**rack1 Guanine nucleotide binding protein (G protein), beta polypeptide in Xenopus tropicalis [Q6DIV0]**

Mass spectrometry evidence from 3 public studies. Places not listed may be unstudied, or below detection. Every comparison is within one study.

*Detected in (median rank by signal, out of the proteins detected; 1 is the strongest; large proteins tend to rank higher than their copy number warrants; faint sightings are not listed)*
embryo: #50 of 1900 (1 study)
toe tip with claw: #95 of 2100 (1 study)
back skin: #120 of 2100 (1 study)
toe tip: #160 of 2300 (1 study)

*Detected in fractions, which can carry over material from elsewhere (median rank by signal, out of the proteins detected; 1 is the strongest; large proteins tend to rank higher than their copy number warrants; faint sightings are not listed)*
skin, stratum corneum: #190 of 1200 (1 study)

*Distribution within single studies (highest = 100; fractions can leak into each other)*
toe tip with claw 100, back skin 80, toe tip 50